Dynein axonemal heavy chain 8 (Dnah8) in Mus musculus

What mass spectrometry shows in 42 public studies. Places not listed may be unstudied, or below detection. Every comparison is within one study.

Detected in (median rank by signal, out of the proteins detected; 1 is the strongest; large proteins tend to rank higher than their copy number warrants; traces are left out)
gonadal white adipocytes: #69 of 7600 (1 study)
sperm: #130 of 4200 (3 studies, 31 to 1400)
tenocytes: #350 of 6200 (1 study)
testis: #380 of 4400 (6 studies, 49 to 690)
round spermatids: #560 of 6100 (2 studies, 200 to 920)
cortical GFP-negative cells: #1200 of 3900 (2 studies, 690 to 1800)
RAW264.7 cells (Mus musculus with Streptococcus suis): #1400 of 2800 (1 study)
cortical cultures: #1700 of 4200 (1 study)
cortical cultures (Mus musculus with Human alphaherpesvirus 1): #1800 of 4100 (1 study)
mammary tumor cells: #1800 of 2700 (1 study)
NCU10K cells: #2100 of 3600 (1 study)
striatum: #3200 of 6500 (2 studies, 3200 to 3300)
IMG microglial cells: #3800 of 8300 (1 study)
brain: #3400 of 6600 (3 studies, 2900 to 4500)
MutuDC cells: #3100 of 5200 (1 study)
embryonic fibroblasts: #3500 of 6800 (4 studies, 2200 to 4100)
cytotoxic T cells: #3400 of 6000 (1 study)
mini-oocytes: #3600 of 6000 (1 study)
midbrain: #3400 of 5100 (1 study)
hepatoma cells: #4500 of 8600 (1 study)
embryonic stem cells: #4600 of 6700 (2 studies, 4100 to 5000)

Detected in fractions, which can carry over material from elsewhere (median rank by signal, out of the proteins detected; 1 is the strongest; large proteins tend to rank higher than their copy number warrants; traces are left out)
striatum, synaptic membranes: #310 of 3000 (1 study)
prefrontal cortex, synaptic membranes: #320 of 3100 (1 study)
hippocampus, synaptic membranes: #410 of 2900 (1 study)
cerebellum, synaptic membranes: #580 of 3000 (1 study)

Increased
wild-type Citrobacter rodentium infection vs uninfected, in intestinal epithelial cells isolated from the colon of mice: 1.4× (n=2)
Apc/Smad4 intestinal cancer cachexia vs wild-type littermates, females, in liver of C57BL/6N-background mice: 1.4× (n=2)
Apc/Smad4 intestinal cancer cachexia vs wild-type littermates, males, in liver of C57BL/6N-background mice: 1.6× (n=2)
zygotene vs leptotene spermatocytes, in sorted male germ cells from mouse testis: 3.5× (n=3)
early diplotene vs late pachytene spermatocytes, in sorted male germ cells from mouse testis: 1.7× (n=3)

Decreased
Tmem232 knockout vs wild type, in sperm from the cauda epididymis of 8-week-old male mice: 2.6× (n=3)
human aromatase overexpression (AROM+) vs wild type, in testis of 11-month-old male mice: 2.6× (n=3)
NHWD870 (4 mg/kg, 3 weeks) vs untreated, in testis of six-week-old male C57 mice: 1.4× (n=3)

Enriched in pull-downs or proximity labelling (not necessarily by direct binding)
APEX2-CDK3 proximity labeling vs control AAV, in biotin-phenol proximity-labeled streptavidin pull-downs from AAV-infected primary mouse cortical neurons: 4.4× (n=3)

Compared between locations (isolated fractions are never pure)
GFP-positive interneurons vs GFP-negative cells, both from sham mice, in Mus musculus: 1.5× higher (n=6)

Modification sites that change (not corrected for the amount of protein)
Y248 phosphorylation (Q91XQ0): EPO vs untreated, wild-type JAK2, in mouse Ba/F3 pro-B cells expressing JAK2: 2× higher (n=4)